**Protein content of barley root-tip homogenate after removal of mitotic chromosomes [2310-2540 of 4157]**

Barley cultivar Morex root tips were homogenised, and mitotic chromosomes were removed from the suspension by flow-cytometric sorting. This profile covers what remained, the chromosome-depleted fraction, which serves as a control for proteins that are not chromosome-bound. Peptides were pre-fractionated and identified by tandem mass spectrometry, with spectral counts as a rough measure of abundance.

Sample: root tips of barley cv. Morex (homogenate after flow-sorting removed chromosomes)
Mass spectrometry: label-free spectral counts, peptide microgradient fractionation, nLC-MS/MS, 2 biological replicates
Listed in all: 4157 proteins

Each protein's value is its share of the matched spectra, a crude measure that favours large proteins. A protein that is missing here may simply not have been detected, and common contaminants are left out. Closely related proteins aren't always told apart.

Importin subunit alpha (A0A287EWQ4) [62 ppm, found in 1 of 2]
Uncharacterized protein (LOC123428581) [62 ppm, found in 1 of 2]
Glutamine synthetase (A0A287JFT5) [62 ppm, found in 1 of 2]
Uncharacterized protein (A0A287E9D1) [62 ppm, found in 1 of 2]
Uncharacterized protein (A0A287P2B4) [62 ppm, found in 1 of 2]
Glutamine synthetase (A0A287JFX0) [62 ppm, found in 1 of 2]
Glutamine synthetase (A0A287JFS1) [62 ppm, found in 1 of 2]
Uncharacterized protein (A0A287NUK0) [62 ppm, found in 1 of 2]
Uncharacterized protein (A0A287NTT5) [62 ppm, found in 1 of 2]
Importin subunit alpha (A0A287EWQ2) [62 ppm, found in 1 of 2]
Cytochrome b-c1 complex subunit 7 (M0X743) [62 ppm, found in 1 of 2]
Predicted protein (LOC123448513) [62 ppm, found in 1 of 2]
Dihydrolipoamide acetyltransferase component of pyruvate dehydrogenase complex (A0A287WV72) [62 ppm, found in 1 of 2]
Glutamine synthetase (M0WRL0) [62 ppm, found in 1 of 2]
Glutamine synthetase (A0A287JFR5) [62 ppm, found in 1 of 2]
Glutamine synthetase (A0A287JFZ0) [62 ppm, found in 1 of 2]
Dihydrolipoamide acetyltransferase component of pyruvate dehydrogenase complex (A0A287WV64) [62 ppm, found in 1 of 2]
Uncharacterized protein (A0A287LGQ9) [57 ppm, found in 1 of 2]
Phosphotransferase (A0A287GA39) [57 ppm, found in 1 of 2]
Uncharacterized protein (A0A287GFP2) [57 ppm, found in 1 of 2]
Phosphotransferase (M0WNZ9) [57 ppm, found in 1 of 2]
Transmembrane 9 superfamily member (A0A287NF15) [57 ppm, found in 1 of 2]
Oxidored_FMN domain-containing protein (A0A287EFV7) [57 ppm, found in 1 of 2]
Uncharacterized protein (M0XAU9) [57 ppm, found in 1 of 2]
Uncharacterized protein (A0A287HZ99) [57 ppm, found in 1 of 2]
Uncharacterized protein (A0A287QU39) [57 ppm, found in 1 of 2]
Uncharacterized protein (A0A287XB43) [57 ppm, found in 1 of 2]
Uncharacterized protein (A0A287QTM0) [57 ppm, found in 1 of 2]
Uncharacterized protein (M0XAV0) [57 ppm, found in 1 of 2]
Uncharacterized protein (A0A287QTN9) [57 ppm, found in 1 of 2]
Uncharacterized protein (A0A287XB47) [57 ppm, found in 1 of 2]
Uncharacterized protein (A0A287QTP4) [57 ppm, found in 1 of 2]
Uncharacterized protein (A0A287XB15) [57 ppm, found in 1 of 2]
Uncharacterized protein (M0WSS8) [57 ppm, found in 1 of 2]
Peptidyl-prolyl cis-trans isomerase (A0A287MWF4) [57 ppm]
Uncharacterized protein (A0A287VHP6) [57 ppm]
Uncharacterized protein (A0A287VHQ1) [57 ppm]
Peptidyl-prolyl cis-trans isomerase (LOC123446794) [57 ppm]
Uncharacterized protein (LOC123410426) [57 ppm]
Uncharacterized protein (A0A287VHK6) [57 ppm]
Uncharacterized protein (M0XYS7) [57 ppm]
Alba domain-containing protein (A0A287S2E6) [57 ppm]
Alba domain-containing protein (A0A287S2K1) [57 ppm]
Alba domain-containing protein (A0A287S2K8) [57 ppm]
Alba domain-containing protein (A0A287S2Q6) [57 ppm]
Alba domain-containing protein (A0A287S2J1) [57 ppm]
Alba domain-containing protein (A0A287S2F5) [57 ppm]
Alba domain-containing protein (A0A287S2I8) [57 ppm]
Alba domain-containing protein (A0A287S2E2) [57 ppm]
Alba domain-containing protein (M0X252) [57 ppm]
Alba domain-containing protein (A0A287S2I3) [57 ppm]
Alba domain-containing protein (A0A287S2H8) [57 ppm]
Alba domain-containing protein (A0A287S2S1) [57 ppm]
Uncharacterized protein (A0A287DU90) [57 ppm]
Alba domain-containing protein (A0A287S2S6) [57 ppm]
Alba domain-containing protein (A0A287S2F1) [57 ppm]
Alba domain-containing protein (A0A287S2G1) [57 ppm]
Uncharacterized protein (A0A287X9F0) [57 ppm]
ATP synthase subunit 8 (atp8) [57 ppm]
Bifunctional dihydrofolate reductase-thymidylate synthase (A0A287JIV4) [57 ppm]
Bifunctional dihydrofolate reductase-thymidylate synthase (A0A287JIQ1) [57 ppm]
Bifunctional dihydrofolate reductase-thymidylate synthase (LOC123428176) [57 ppm]
Bifunctional dihydrofolate reductase-thymidylate synthase (A0A287JIX6) [57 ppm]
Bifunctional dihydrofolate reductase-thymidylate synthase (A0A287JIK5) [57 ppm]
Uncharacterized protein (A0A287X993) [57 ppm]
NmrA domain-containing protein (A0A287WE43) [57 ppm]
Predicted protein (LOC123447696) [57 ppm]
Alba domain-containing protein (A0A287N753) [57 ppm]
Uncharacterized protein (A0A287EUT4) [57 ppm]
Alba domain-containing protein (A0A287N772) [57 ppm]
OBG-type G domain-containing protein (A0A287KZX2) [57 ppm]
RuvB-like helicase (M0XKG5) [57 ppm]
Uncharacterized protein (A0A287X957) [57 ppm]
Uncharacterized protein (A0A287X924) [57 ppm]
NmrA domain-containing protein (A0A287WDR4) [57 ppm]
Alba domain-containing protein (A0A287N7I4) [57 ppm]
Uncharacterized protein (A0A287X905) [57 ppm]
Ribosomal protein (A0A287X998) [57 ppm]
Ribosomal protein (A0A287X910) [57 ppm]
OBG-type G domain-containing protein (LOC123443744) [57 ppm]
Uncharacterized protein (A0A287EUT1) [57 ppm]
Protein arginine N-methyltransferase (A0A287TI08) [57 ppm]
H15 domain-containing protein (A0A287SML4) [57 ppm]
phosphopyruvate hydratase (LOC123395557) [57 ppm]
Protein arginine N-methyltransferase (A0A287TID2) [57 ppm]
Protein arginine N-methyltransferase (A0A287TIE3) [57 ppm]
Uncharacterized protein (A0A287WK03) [57 ppm]
Uncharacterized protein (A0A287QQA1) [57 ppm]
Predicted protein (LOC123444415) [57 ppm, found in 1 of 2]
Uncharacterized protein (A0A287GQT5) [57 ppm, found in 1 of 2]
Sulfurtransferase (M0Y7M1) [57 ppm, found in 1 of 2]
Sulfurtransferase (A0A287QDR0) [57 ppm, found in 1 of 2]
Sulfurtransferase (A0A287QDD8) [57 ppm, found in 1 of 2]
Sulfurtransferase (A0A287QD70) [57 ppm, found in 1 of 2]
Sulfurtransferase (A0A287QD96) [57 ppm, found in 1 of 2]
Uncharacterized protein (A0A287GQU9) [57 ppm, found in 1 of 2]
Uncharacterized protein (A0A287GB66) [57 ppm, found in 1 of 2]
Uncharacterized protein (A0A287GB93) [57 ppm, found in 1 of 2]
Sulfurtransferase (A0A287QD86) [57 ppm, found in 1 of 2]
Uncharacterized protein (A0A287FGY5) [57 ppm, found in 1 of 2]
Uncharacterized protein (A0A287GQX7) [57 ppm, found in 1 of 2]
Aminotran_1_2 domain-containing protein (A0A287HJX7) [57 ppm, found in 1 of 2]
Aminotran_1_2 domain-containing protein (A0A287HK96) [57 ppm, found in 1 of 2]
Soluble inorganic pyrophosphatase (IPP) [57 ppm, found in 1 of 2]
Uncharacterized protein (A0A287U580) [57 ppm, found in 1 of 2]
Uncharacterized protein (M0UTL6) [57 ppm, found in 1 of 2]
Uncharacterized protein (A0A287GQR7) [57 ppm, found in 1 of 2]
Uncharacterized protein (A0A287GQX6) [57 ppm, found in 1 of 2]
Uncharacterized protein (A0A287GQT9) [57 ppm, found in 1 of 2]
Aminotran_1_2 domain-containing protein (A0A287HK87) [57 ppm, found in 1 of 2]
GST C-terminal domain-containing protein (A0A287LNI9) [57 ppm, found in 1 of 2]
Uncharacterized protein (A0A287GQX2) [57 ppm, found in 1 of 2]
RRM domain-containing protein (LOC123443873) [57 ppm, found in 1 of 2]
Aminotran_1_2 domain-containing protein (A0A287HKB9) [57 ppm, found in 1 of 2]
NAD_binding_1 domain-containing protein (A0A287LVL0) [57 ppm, found in 1 of 2]
Uncharacterized protein (A0A287MTX5) [52 ppm, found in 1 of 2]
Uncharacterized protein (A0A287MTZ3) [52 ppm, found in 1 of 2]
Soluble inorganic pyrophosphatase (LOC123441201) [52 ppm, found in 1 of 2]
Glyco_transf_20 domain-containing protein (A0A287LL52) [52 ppm, found in 1 of 2]
Uncharacterized protein (A0A287WTN1) [52 ppm, found in 1 of 2]
Uncharacterized protein (A0A287VI98) [52 ppm]
pyridoxal 5'-phosphate synthase (glutamine hydrolyzing) (LOC123448224) [52 ppm]
Acid phosphatase (LOC123410219) [52 ppm]
Uncharacterized protein (A0A287VI08) [52 ppm]
SOR_SNZ domain-containing protein (A0A287NMU1) [52 ppm]
Uncharacterized protein (A0A287UWH4) [52 ppm]
Uncharacterized protein (A0A287PUE1) [52 ppm]
Uncharacterized protein (A0A287UW51) [52 ppm]
Uncharacterized protein (A0A287UVZ3) [52 ppm]
Uncharacterized protein (A0A287UW02) [52 ppm]
Uncharacterized protein (A0A287UVZ6) [52 ppm]
Uncharacterized protein (A0A287UW40) [52 ppm]
Uncharacterized protein (A0A287NP03) [52 ppm]
Uncharacterized protein (A0A287UVZ7) [52 ppm]
Uncharacterized protein (M0XR76) [52 ppm]
Proteasome subunit beta (A0A287VPD6) [52 ppm]
Uncharacterized protein (A0A287VPE1) [52 ppm]
UMP-CMP kinase (LOC123425228) [52 ppm]
UMP-CMP kinase (A0A287HIV6) [52 ppm]
Proteasome subunit beta (A0A287SQ05) [52 ppm]
Uncharacterized protein (A0A287VPU5) [52 ppm]
Glycosyltransferase (A0A287XLY2) [52 ppm]
J domain-containing protein (A0A287EWU0) [52 ppm]
Proteasome subunit beta (A0A287SPZ1) [52 ppm]
J domain-containing protein (A0A287EWV3) [52 ppm]
Uncharacterized protein (A0A287F820) [52 ppm]
Orn_Arg_deC_N domain-containing protein (A0A287TKB7) [52 ppm]
Orn_Arg_deC_N domain-containing protein (A0A287TKM2) [52 ppm]
J domain-containing protein (A0A287EWW0) [52 ppm]
Uncharacterized protein (M0WDZ2) [52 ppm]
Structural maintenance of chromosomes protein (A0A287G1T7) [52 ppm]
Structural maintenance of chromosomes protein (A0A287G1S9) [52 ppm]
Uncharacterized protein (A0A287WP94) [52 ppm]
Structural maintenance of chromosomes protein (A0A287G1T8) [52 ppm]
Aldehyde dehydrogenase (A0A287NEQ4) [52 ppm]
Predicted protein (LOC123407043) [52 ppm]
Structural maintenance of chromosomes protein (A0A287G1T0) [52 ppm]
Structural maintenance of chromosomes protein (A0A287G1V5) [52 ppm]
glutathione transferase (LOC123425118) [52 ppm]
Uncharacterized protein (A0A287DXX3) [52 ppm]
Uncharacterized protein (A0A287DY05) [52 ppm]
Uncharacterized protein (A0A287DXW1) [52 ppm]
Uncharacterized protein (A0A287DXX8) [52 ppm]
Uncharacterized protein (M0Y7B9) [52 ppm]
Uncharacterized protein (A0A287DXX4) [52 ppm]
Aldehyde dehydrogenase (LOC123447931) [52 ppm]
Aldehyde dehydrogenase (A0A287NE99) [52 ppm]
Structural maintenance of chromosomes protein (A0A287G1U9) [52 ppm]
Structural maintenance of chromosomes protein (A0A287G1T1) [52 ppm]
Uncharacterized protein (A0A287DXW7) [52 ppm]
Uncharacterized protein (A0A287DY06) [52 ppm]
Uncharacterized protein (A0A287DXY5) [52 ppm]
Uncharacterized protein (A0A287DY14) [52 ppm]
Uncharacterized protein (A0A287DY10) [52 ppm]
Proteasome subunit alpha type (A0A287NV02) [52 ppm]
Uncharacterized protein (A0A287WAV9) [52 ppm]
Proteasome subunit alpha type (LOC123448546) [52 ppm]
Adenylosuccinate synthetase chloroplastic (PURA) [52 ppm]
Uncharacterized protein (A0A287GKL9) [52 ppm]
Uncharacterized protein (A0A287GKJ5) [52 ppm]
Uncharacterized protein (A0A287GKL3) [52 ppm]
Uncharacterized protein (A0A287GKK0) [52 ppm]
CULLIN_2 domain-containing protein (A0A287SJ60) [52 ppm]
Uncharacterized protein (M0UXL2) [52 ppm]
CULLIN_2 domain-containing protein (A0A287SJ65) [52 ppm]
CULLIN_2 domain-containing protein (A0A287SJH8) [52 ppm]
CULLIN_2 domain-containing protein (A0A287SJB1) [52 ppm]
CULLIN_2 domain-containing protein (A0A287SJC6) [52 ppm]
Phosphoacetylglucosamine mutase (A0A287W5B1) [52 ppm, found in 1 of 2]
Branched-chain-amino-acid aminotransferase (A0A287FM87) [52 ppm, found in 1 of 2]
Uncharacterized protein (A0A287U0I6) [52 ppm, found in 1 of 2]
Predicted protein (LOC123395601) [52 ppm, found in 1 of 2]
Uncharacterized protein (A0A287QQ42) [52 ppm, found in 1 of 2]
CULLIN_2 domain-containing protein (A0A287EUB7) [52 ppm, found in 1 of 2]
Acetyltransferase component of pyruvate dehydrogenase complex (A0A287VCI8) [52 ppm, found in 1 of 2]
Uncharacterized protein (A0A287QPN8) [52 ppm, found in 1 of 2]
Phosphoacetylglucosamine mutase (A0A287W5H9) [52 ppm, found in 1 of 2]
Acetyltransferase component of pyruvate dehydrogenase complex (A0A287VCN0) [52 ppm, found in 1 of 2]
Uncharacterized protein (A0A287QQ55) [52 ppm, found in 1 of 2]
Branched-chain-amino-acid aminotransferase (A0A287FM54) [52 ppm, found in 1 of 2]
Branched-chain-amino-acid aminotransferase (A0A287FM60) [52 ppm, found in 1 of 2]
Branched-chain-amino-acid aminotransferase (A0A287FM76) [52 ppm, found in 1 of 2]
Branched-chain-amino-acid aminotransferase (A0A287FM59) [52 ppm, found in 1 of 2]
tRNA-binding domain-containing protein (M0XJ26) [52 ppm, found in 1 of 2]
tRNA-binding domain-containing protein (M0XJ27) [52 ppm, found in 1 of 2]
Uncharacterized protein (A0A287MKY4) [52 ppm, found in 1 of 2]
CULLIN_2 domain-containing protein (A0A287EUD2) [52 ppm, found in 1 of 2]
CULLIN_2 domain-containing protein (A0A287EUB6) [52 ppm, found in 1 of 2]
CULLIN_2 domain-containing protein (M0Z3D8) [52 ppm, found in 1 of 2]
CULLIN_2 domain-containing protein (A0A287EUC9) [52 ppm, found in 1 of 2]
CULLIN_2 domain-containing protein (A0A287EUC8) [52 ppm, found in 1 of 2]
Branched-chain-amino-acid aminotransferase (LOC123438246) [52 ppm, found in 1 of 2]
Branched-chain-amino-acid aminotransferase (A0A287FM68) [52 ppm, found in 1 of 2]
Branched-chain-amino-acid aminotransferase (A0A287FM65) [52 ppm, found in 1 of 2]
Branched-chain-amino-acid aminotransferase (A0A287FM81) [52 ppm, found in 1 of 2]
CULLIN_2 domain-containing protein (A0A287EUB5) [52 ppm, found in 1 of 2]
CULLIN_2 domain-containing protein (A0A287EUB9) [52 ppm, found in 1 of 2]
CULLIN_2 domain-containing protein (A0A287EUE4) [52 ppm, found in 1 of 2]
RRM domain-containing protein (A0A287P8K5) [52 ppm, found in 1 of 2]
Uncharacterized protein (A0A287FCB5) [52 ppm, found in 1 of 2]
RRM domain-containing protein (A0A287P860) [52 ppm, found in 1 of 2]
RRM domain-containing protein (A0A287P8L4) [52 ppm, found in 1 of 2]
RRM domain-containing protein (A0A287P873) [52 ppm, found in 1 of 2]
SAC domain-containing protein (A0A287GMG3) [52 ppm, found in 1 of 2]
Signal peptidase I (A0A287FRH3) [52 ppm, found in 1 of 2]
Signal peptidase I (M0Z5I3) [52 ppm, found in 1 of 2]
PUM-HD domain-containing protein (A0A287SUU0) [52 ppm, found in 1 of 2]
Uncharacterized protein (A0A287FCA9) [52 ppm, found in 1 of 2]
PUM-HD domain-containing protein (A0A287SUX0) [52 ppm, found in 1 of 2]
PUM-HD domain-containing protein (A0A287SUX8) [52 ppm, found in 1 of 2]
PUM-HD domain-containing protein (A0A287SUX3) [52 ppm, found in 1 of 2]